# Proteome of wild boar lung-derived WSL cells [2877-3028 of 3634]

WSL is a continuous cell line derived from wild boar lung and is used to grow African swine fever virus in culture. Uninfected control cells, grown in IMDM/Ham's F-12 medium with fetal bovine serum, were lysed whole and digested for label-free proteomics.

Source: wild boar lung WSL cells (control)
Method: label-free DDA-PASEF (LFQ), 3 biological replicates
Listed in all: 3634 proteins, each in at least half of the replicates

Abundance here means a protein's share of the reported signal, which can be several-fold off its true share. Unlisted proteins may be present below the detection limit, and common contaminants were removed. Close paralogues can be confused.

ENSSSCP00000071648 (ENSSSCG00000033149 DEAD-box helicase 47 - VGNC Symbol VGNC:87224): 38 ppm; ENSSSCP00000056710 (ENSSSCG00000038801 nephronectin - VGNC Symbol VGNC:90855): 38 ppm; ENSSSCP00000032708 (ENSSSCG00000015878 plakophilin 4 - VGNC Symbol VGNC:96488): 38 ppm; ENSSSCP00000073700 (ENSSSCG00000010473 exocyst complex component 6 - VGNC Symbol VGNC:87832): 38 ppm; ENSSSCP00000011231 (ENSSSCG00000010541 cytochrome c oxidase assembly homolog COX15 - VGNC Symbol VGNC:86919): 38 ppm; ENSSSCP00000009059 (ENSSSCG00000008493 CCAAT enhancer binding protein zeta - VGNC Symbol VGNC:86535): 38 ppm; ENSSSCP00000072679 (ENSSSCG00000000139 intraflagellar transport 27 - VGNC Symbol VGNC:98043): 38 ppm; ENSSSCP00000051625 (ENSSSCG00000026395 threonyl-tRNA synthetase 2 mitochondrial - VGNC Symbol VGNC:96766): 38 ppm; ENSSSCP00000057649 (ENSSSCG00000012956 phosphofurin acidic cluster sorting protein 1 - VGNC Symbol VGNC:91140): 38 ppm; ENSSSCP00000053922 (ENSSSCG00000011157 pitrilysin metallopeptidase 1 - VGNC Symbol VGNC:95855): 38 ppm; ENSSSCP00000057390 (ENSSSCG00000036634 mitogen-activated protein kinase kinase kinase kinase 5 - VGNC Symbol VGNC:98115): 38 ppm; ENSSSCP00000022234 (ENSSSCG00000028109 syntrophin beta 2 - VGNC Symbol VGNC:93298): 38 ppm; ENSSSCP00000015075 (ENSSSCG00000014173 leucyl and cystinyl aminopeptidase - VGNC Symbol VGNC:89772): 38 ppm; ENSSSCP00000037975 (ENSSSCG00000016954 erbb2 interacting protein - HGNC:15842): 38 ppm; ENSSSCP00000016719 (ENSSSCG00000015779 CDKN2A interacting protein - HGNC:24325): 38 ppm; ENSSSCP00000017953 (ENSSSCG00000016945 peptidylprolyl isomerase domain and WD repeat containing 1 - VGNC Symbol VGNC:91766): 38 ppm; ENSSSCP00000064592 (ENSSSCG00000018016 mitogen-activated protein kinase kinase 4 - VGNC Symbol VGNC:98101): 38 ppm; ENSSSCP00000015194 (ENSSSCG00000014283 kinesin family member 3A - VGNC Symbol VGNC:89470): 38 ppm; ENSSSCP00000043735 (ENSSSCG00000030222 anaphase promoting complex subunit 7 - VGNC Symbol VGNC:85300): 38 ppm; ENSSSCP00000057964 (ENSSSCG00000032116 2-oxoglutarate and iron dependent oxygenase domain containing 3 - VGNC Symbol VGNC:91025): 38 ppm; ENSSSCP00000001524 (ENSSSCG00000001424 Ski2 like RNA helicase - VGNC Symbol VGNC:92904): 38 ppm.
ENSSSCP00000038505 (ENSSSCG00000009021 LPS responsive beige-like anchor protein - VGNC Symbol VGNC:98074): 38 ppm; ENSSSCP00000045446 (ENSSSCG00000009711 histone PARylation factor 1 - HGNC:26051): 38 ppm; ENSSSCP00000018386 (ENSSSCG00000017352 coiled-coil domain containing 43 - VGNC Symbol VGNC:98979): 37 ppm; ENSSSCP00000017512 (ENSSSCG00000021354 CCR4-NOT transcription complex subunit 4 - VGNC Symbol VGNC:86836): 37 ppm; ENSSSCP00000010204 (ENSSSCG00000009557 PCI domain containing 2 - VGNC Symbol VGNC:91222): 37 ppm; ENSSSCP00000067815 (ENSSSCG00000009449 tudor domain containing 3 - VGNC Symbol VGNC:93848): 37 ppm; ENSSSCP00000071564 (ENSSSCG00000015288 RB binding protein 5 histone lysine methyltransferase complex subunit - VGNC Symbol VGNC:92135): 37 ppm; ENSSSCP00000073877 (ENSSSCG00000030578 mitochondrial ribosomal protein L15 - VGNC Symbol VGNC:98820): 37 ppm; ENSSSCP00000030344 (ENSSSCG00000006127 nibrin - VGNC Symbol VGNC:90592): 37 ppm; ENSSSCP00000041066 (ENSSSCG00000040977 sorting nexin 8 - VGNC Symbol VGNC:93325): 37 ppm; ENSSSCP00000029167 (ENSSSCG00000010056 gamma-glutamyltransferase 1 - NCBI gene (formerly Entrezgene) 397095): 37 ppm; ENSSSCP00000031964 (ENSSSCG00000039575 paralemmin - VGNC Symbol VGNC:91160): 37 ppm; ENSSSCP00000011514 (ENSSSCG00000010801 cell division cycle 73 - VGNC Symbol VGNC:95817): 37 ppm; ENSSSCP00000041145 (ENSSSCG00000031510 farnesyltransferase CAAX box alpha - HGNC:3782): 37 ppm; ENSSSCP00000010838 (ENSSSCG00000010161 of 1 Hsap:cytochrome c oxidase assembly factor 6 - HGNC:18025): 37 ppm; ENSSSCP00000018863 (ENSSSCG00000017804 ABR activator of RhoGEF and GTPase - VGNC Symbol VGNC:84989): 37 ppm; ENSSSCP00000049385 (ENSSSCG00000014223 COMM domain containing 10 - VGNC Symbol VGNC:86886): 37 ppm; ENSSSCP00000039486 (ENSSSCG00000004169 HBS1 like translational GTPase - VGNC Symbol VGNC:88796): 37 ppm; ENSSSCP00000001776 (ENSSSCG00000001638 mitochondrial ribosomal protein S10 - VGNC Symbol VGNC:90381): 37 ppm; ENSSSCP00000033416 (ENSSSCG00000034014 mitochondrial ribosomal protein L40 - VGNC Symbol VGNC:90366): 37 ppm; ENSSSCP00000031838 (ENSSSCG00000016753 DNA polymerase delta 2 accessory subunit - VGNC Symbol VGNC:91628): 37 ppm.
ENSSSCP00000040790 (ENSSSCG00000001880 SIN3 transcription regulator family member A - VGNC Symbol VGNC:92879): 37 ppm; ENSSSCP00000031212 (ENSSSCG00000034501 ribosomal oxygenase 2 - VGNC Symbol VGNC:92318): 37 ppm; ENSSSCP00000035245 (ENSSSCG00000035634 phospholipid scramblase 1 - NCBI gene (formerly Entrezgene) 100620055): 37 ppm; ENSSSCP00000067716 (ENSSSCG00000012943 mitochondrial ribosomal protein L11 - VGNC Symbol VGNC:90350): 37 ppm; ENSSSCP00000014433 (ENSSSCG00000013582 XPA binding protein 2 - VGNC Symbol VGNC:94992): 37 ppm; ENSSSCP00000016361 (ENSSSCG00000015430 RAD50 interactor 1 - VGNC Symbol VGNC:92314): 37 ppm; ENSSSCP00000071739 (ENSSSCG00000021634 protein phosphatase 1 regulatory subunit 8 - VGNC Symbol VGNC:91742): 37 ppm; ENSSSCP00000017999 (ENSSSCG00000016989 ribosomal protein L26 like 1 - NCBI gene (formerly Entrezgene) 100216316): 37 ppm; ENSSSCP00000000168 (ENSSSCG00000000161 PWP1 homolog endonuclein - VGNC Symbol VGNC:92009): 37 ppm; ENSSSCP00000023792 (ENSSSCG00000006087 carboxypeptidase Q - VGNC Symbol VGNC:86958): 37 ppm; ENSSSCP00000032135 (ENSSSCG00000037439 trafficking protein particle complex 4 - VGNC Symbol VGNC:94376): 37 ppm; ENSSSCP00000039895 (ENSSSCG00000035824 polybromo 1 - VGNC Symbol VGNC:91202): 37 ppm; ENSSSCP00000005182 (ENSSSCG00000030560 insulin like growth factor 1 receptor - NCBI gene (formerly Entrezgene) 397350): 37 ppm; ENSSSCP00000042420 (ENSSSCG00000025953 2-oxoglutarate and iron dependent oxygenase domain containing 1 - VGNC Symbol VGNC:91023): 36 ppm; ENSSSCP00000040788 (ENSSSCG00000002724 pyruvate dehydrogenase phosphatase regulatory subunit - VGNC Symbol VGNC:91289): 36 ppm; ENSSSCP00000005285 (ENSSSCG00000004912 SEC11 homolog C signal peptidase complex subunit - VGNC Symbol VGNC:92667): 36 ppm; ENSSSCP00000033635 (ENSSSCG00000024329 chromosome 14 C12orf43 homolog - VGNC Symbol VGNC:85943): 36 ppm; ENSSSCP00000058206 (ENSSSCG00000017042 ubiquitin like domain containing CTD phosphatase 1 - VGNC Symbol VGNC:94662): 36 ppm; ENSSSCP00000046456 (ENSSSCG00000005672 protein phosphatase 2 phosphatase activator - VGNC Symbol VGNC:91969): 36 ppm; ENSSSCP00000023935 (ENSSSCG00000006361 protoporphyrinogen oxidase - VGNC Symbol VGNC:91714): 36 ppm; ENSSSCP00000068414 (ENSSSCG00000039309 Yip1 domain family member 5 - VGNC Symbol VGNC:95031): 36 ppm.
ENSSSCP00000010034 (ENSSSCG00000009403 integral membrane protein 2B - NCBI gene (formerly Entrezgene) 595120): 36 ppm; ENSSSCP00000003691 (ENSSSCG00000003405 peroxisomal biosis factor 14 - VGNC Symbol VGNC:91325): 36 ppm; ENSSSCP00000042408 (ENSSSCG00000000753 WNK lysine deficient protein kinase 1 - VGNC Symbol VGNC:94962): 36 ppm; ENSSSCP00000003626 (ENSSSCG00000003343 ATPase family AAA domain containing 3A - HGNC:25567): 36 ppm; ENSSSCP00000035128 (ENSSSCG00000003332 stromal cell derived factor 4 - VGNC Symbol VGNC:92658): 36 ppm; ENSSSCP00000044515 (ENSSSCG00000036039 RAB4A member RAS onco family - VGNC Symbol VGNC:98270): 36 ppm; ENSSSCP00000027165 (ENSSSCG00000029362 charged multivesicular body protein 2A - VGNC Symbol VGNC:86649): 36 ppm; ENSSSCP00000072212 (ENSSSCG00000012297 coiled-coil domain containing 22 - VGNC Symbol VGNC:86286): 36 ppm; ENSSSCP00000045889 (ENSSSCG00000037061 ribosomal RNA processing 1 - VGNC Symbol VGNC:92464): 36 ppm; ENSSSCP00000050680 (ENSSSCG00000000502 CCR4-NOT transcription complex subunit 2 - VGNC Symbol VGNC:86834): 36 ppm; ENSSSCP00000053703 (ENSSSCG00000003040 Rho guanine nucleotide exchange factor 1 - VGNC Symbol VGNC:96922): 36 ppm; ENSSSCP00000074521 (ENSSSCG00000036612 TNF alpha induced protein 2 - VGNC Symbol VGNC:94251): 36 ppm; ENSSSCP00000069035 (ENSSSCG00000012984 SCY1 like pseudokinase 1 - VGNC Symbol VGNC:100856): 36 ppm; ENSSSCP00000053402 (ENSSSCG00000008423 protein phosphatase 1 regulatory subunit 21 - VGNC Symbol VGNC:91729): 36 ppm; ENSSSCP00000062667 (ENSSSCG00000005066 exocyst complex component 5 - VGNC Symbol VGNC:87831): 36 ppm; ENSSSCP00000073134 (ENSSSCG00000004088 acidic residue methyltransferase 1 - VGNC Symbol VGNC:85536): 36 ppm; ENSSSCP00000049069 (ENSSSCG00000038726 RAN guanine nucleotide release factor - VGNC Symbol VGNC:92083): 36 ppm; ENSSSCP00000011250 (ENSSSCG00000010560 mitochondrial ribosomal protein L43 - VGNC Symbol VGNC:90368): 36 ppm; ENSSSCP00000053337 (ENSSSCG00000031147 ArfGAP with coiled-coil ankyrin repeat and PH domains 2 - VGNC Symbol VGNC:85002): 36 ppm; ENSSSCP00000055047 (ENSSSCG00000032452 wolframin ER transmembrane glycoprotein - VGNC Symbol VGNC:94955): 36 ppm; ENSSSCP00000058084 (ENSSSCG00000011215 3-oxoacyl-ACP synthase mitochondrial - VGNC Symbol VGNC:91117): 36 ppm.
ENSSSCP00000059269 (ENSSSCG00000035923 jumonji domain containing 6 arginine demethylase and lysine hydroxylase - VGNC Symbol VGNC:89287): 36 ppm; ENSSSCP00000009827 (ENSSSCG00000009217 polycystin 2 transient receptor potential cation channel - VGNC Symbol VGNC:91472): 36 ppm; ENSSSCP00000004882 (ENSSSCG00000004528 methyl-CpG binding domain protein 2 - VGNC Symbol VGNC:90048): 36 ppm; ENSSSCP00000045078 (ENSSSCG00000005241 of 3 Hsap:COBW domain containing 5 - HGNC:24584): 36 ppm; ENSSSCP00000013439 (ENSSSCG00000012639 THO complex 2 - VGNC Symbol VGNC:93957): 35 ppm; ENSSSCP00000054170 (ENSSSCG00000016193 CCR4-NOT transcription complex subunit 9 - VGNC Symbol VGNC:95473): 35 ppm; ENSSSCP00000068909 (ENSSSCG00000001660 protein tyrosine kinase 7 (inactive) - HGNC:9618): 35 ppm; ENSSSCP00000003856 (ENSSSCG00000003553 mitochondrial fission regulator 1 like - VGNC Symbol VGNC:90448): 35 ppm; ENSSSCP00000062814 (ENSSSCG00000005911 5-oxoprolinase ATP-hydrolysing - VGNC Symbol VGNC:91049): 35 ppm; ENSSSCP00000035097 (ENSSSCG00000023142 guanidinoacetate N-methyltransferase - VGNC Symbol VGNC:88342): 35 ppm; ENSSSCP00000027093 (ENSSSCG00000024592 ankyrin repeat domain 17 - VGNC Symbol VGNC:85328): 35 ppm; ENSSSCP00000042648 (ENSSSCG00000040184 LIM domain 7 - VGNC Symbol VGNC:89767): 35 ppm; ENSSSCP00000009647 (ENSSSCG00000009042 OTU deubiquitinase 4 - VGNC Symbol VGNC:91100): 35 ppm; ENSSSCP00000071572 (ENSSSCG00000002884 lipolysis stimulated lipoprotein receptor - VGNC Symbol VGNC:98495): 35 ppm; ENSSSCP00000010376 (ENSSSCG00000009717 carbonyl reductase 4 - VGNC Symbol VGNC:86229): 35 ppm; ENSSSCP00000064993 (ENSSSCG00000012481 tetraspanin 6 - NCBI gene (formerly Entrezgene) 100157741): 35 ppm; ENSSSCP00000037104 (ENSSSCG00000034738 tRNA methyltransferase 61A - VGNC Symbol VGNC:94452): 35 ppm; ENSSSCP00000034874 (ENSSSCG00000003617 taxilin alpha - VGNC Symbol VGNC:94600): 35 ppm; ENSSSCP00000071904 (ENSSSCG00000021023 SR-related CTD associated factor 4 - VGNC Symbol VGNC:92603): 35 ppm; ENSSSCP00000063042 (ENSSSCG00000007460 ADP ribosylation factor guanine nucleotide exchange factor 2 - VGNC Symbol VGNC:95672): 35 ppm; ENSSSCP00000005216 (ENSSSCG00000004847 M-phase phosphoprotein 10 - VGNC Symbol VGNC:90322): 35 ppm.
ENSSSCP00000062761 (ENSSSCG00000014010 mitogen-activated protein kinase 9 - VGNC Symbol VGNC:90009): 35 ppm; ENSSSCP00000011453 (ENSSSCG00000010743 BRCA2 and CDKN1A interacting protein - VGNC Symbol VGNC:85775): 35 ppm; ENSSSCP00000036578 (ENSSSCG00000008412 proteasome activator subunit 4 - VGNC Symbol VGNC:91928): 35 ppm; ENSSSCP00000037211 (ENSSSCG00000034156 ral transcription factor IIF subunit 2 - VGNC Symbol VGNC:88733): 35 ppm; ENSSSCP00000004219 (ENSSSCG00000003904 leucine rich repeat containing 41 - VGNC Symbol VGNC:89840): 34 ppm; ENSSSCP00000050719 (ENSSSCG00000006767 membrane associated guanylate kinase WW and PDZ domain containing 3 - VGNC Symbol VGNC:89956): 34 ppm; ENSSSCP00000046368 (ENSSSCG00000010092 phosphatidylinositol 4-kinase alpha - VGNC Symbol VGNC:98191): 34 ppm; ENSSSCP00000018788 (ENSSSCG00000017733 chromosome 12 C17orf75 homolog - VGNC Symbol VGNC:85925): 34 ppm; ENSSSCP00000065146 (ENSSSCG00000033991 dipeptidyl peptidase 7 - VGNC Symbol VGNC:87422): 34 ppm; ENSSSCP00000071432 (ENSSSCG00000002457 inositol-tetrakisphosphate 1-kinase - VGNC Symbol VGNC:89251): 34 ppm; ENSSSCP00000014597 (ENSSSCG00000013727 telomerase RNA component interacting RNase - VGNC Symbol VGNC:94440): 34 ppm; ENSSSCP00000073068 (ENSSSCG00000024488 nucleotide binding protein 1 - VGNC Symbol VGNC:90943): 34 ppm; ENSSSCP00000003072 (ENSSSCG00000002852 pleckstrin homology and FYVE domain containing 1 - VGNC Symbol VGNC:91540): 34 ppm; ENSSSCP00000067108 (ENSSSCG00000000951 cysteine and glycine rich protein 2 - VGNC Symbol VGNC:103226): 34 ppm; ENSSSCP00000060523 (ENSSSCG00000013410 switching B cell complex subunit SWAP70 - VGNC Symbol VGNC:93645): 34 ppm; ENSSSCP00000045657 (ENSSSCG00000030502 centrosomal protein 170 - VGNC Symbol VGNC:97925): 34 ppm; ENSSSCP00000059560 (ENSSSCG00000004303 arginyl-tRNA synthetase 2 mitochondrial - VGNC Symbol VGNC:92100): 34 ppm; ENSSSCP00000070483 (ENSSSCG00000039684 pyroglutamyl-peptidase I - VGNC Symbol VGNC:91360): 34 ppm; RNF114 (E3 ubiquitin-protein ligase RNF114): 34 ppm; ENSSSCP00000045835 (ENSSSCG00000036385 Bet1 golgi vesicular membrane trafficking protein - VGNC Symbol VGNC:85807): 34 ppm; ENSSSCP00000051131 (ENSSSCG00000009741 pseudouridine synthase 1 - VGNC Symbol VGNC:98227): 34 ppm.
ENSSSCP00000035930 (ENSSSCG00000033272 DnaJ heat shock protein family (Hsp40) member B6 - HGNC:14888): 34 ppm; ENSSSCP00000026254 (ENSSSCG00000035724 plasmin trypsin inhibitor - NCBI gene (formerly Entrezgene) 396887): 34 ppm; ENSSSCP00000056204 (ENSSSCG00000012021 mitochondrial ribosomal protein L39 - VGNC Symbol VGNC:90364): 34 ppm; ENSSSCP00000028199 (ENSSSCG00000026781 ankyrin repeat and LEM domain containing 2 - VGNC Symbol VGNC:85318): 34 ppm; ENSSSCP00000045787 (ENSSSCG00000002426 zinc finger CCCH-type containing 14 - VGNC Symbol VGNC:95094): 34 ppm; ENSSSCP00000038109 (ENSSSCG00000011755 neutral cholesterol ester hydrolase 1 - VGNC Symbol VGNC:98147): 34 ppm; ENSSSCP00000001803 (ENSSSCG00000001659 kinesin light chain 4 - VGNC Symbol VGNC:89488): 34 ppm; DHRS4 (Dehydrogenase/reductase SDR family member 4): 34 ppm; ENSSSCP00000023314 (ENSSSCG00000028867 peptidylprolyl isomerase like 4 - VGNC Symbol VGNC:91699): 34 ppm; ENSSSCP00000061907 (ENSSSCG00000034742 methyl-CpG binding protein 2 - VGNC Symbol VGNC:90101): 34 ppm; ENSSSCP00000039360 (ENSSSCG00000010083 peptidylprolyl isomerase like 2 - VGNC Symbol VGNC:91698): 34 ppm; ENSSSCP00000019659 (ENSSSCG00000040435 signal transducer and activator of transcription 6 - VGNC Symbol VGNC:93541): 34 ppm; ENSSSCP00000047290 (ENSSSCG00000006661 vacuolar protein sorting 45 homolog - VGNC Symbol VGNC:94856): 34 ppm; ENSSSCP00000037572 (ENSSSCG00000016279 phosphodiesterase 6D - VGNC Symbol VGNC:96474): 34 ppm; ENSSSCP00000014620 (ENSSSCG00000013751 nucleus accumbens associated 1 - VGNC Symbol VGNC:90563): 34 ppm; ENSSSCP00000021717 (ENSSSCG00000027139 forty-two-three domain containing 1 - VGNC Symbol VGNC:88277): 34 ppm; ENSSSCP00000036244 (ENSSSCG00000009172 protein phosphatase 3 catalytic subunit alpha - VGNC Symbol VGNC:98218): 34 ppm; ENSSSCP00000058148 (ENSSSCG00000021738 protein tyrosine phosphatase non-receptor type 2 - VGNC Symbol VGNC:98545): 34 ppm; ENSSSCP00000013878 (ENSSSCG00000013050 microtubule affinity regulating kinase 2 - VGNC Symbol VGNC:98118): 34 ppm; ENSSSCP00000032533 (ENSSSCG00000014812 folate receptor 2 (fetal) - NCBI gene (formerly Entrezgene) 396853): 34 ppm; ENSSSCP00000047740 (ENSSSCG00000036308 phosphatidylglycerophosphate synthase 1 - VGNC Symbol VGNC:91364): 34 ppm.
ENSSSCP00000047450 (ENSSSCG00000003514 heparan sulfate proteoglycan 2 - VGNC Symbol VGNC:97099): 33 ppm; ENSSSCP00000044863 (ENSSSCG00000038854 proteasome inhibitor subunit 1 - VGNC Symbol VGNC:96512): 33 ppm; ENSSSCP00000005562 (ENSSSCG00000005174 Ras related GTP binding A - VGNC Symbol VGNC:92455): 33 ppm; ENSSSCP00000067340 (ENSSSCG00000011870 protein disulfide isomerase family A member 5 - VGNC Symbol VGNC:91274): 33 ppm; ENSSSCP00000055327 (ENSSSCG00000005235 KN motif and ankyrin repeat domains 1 - VGNC Symbol VGNC:103112): 33 ppm.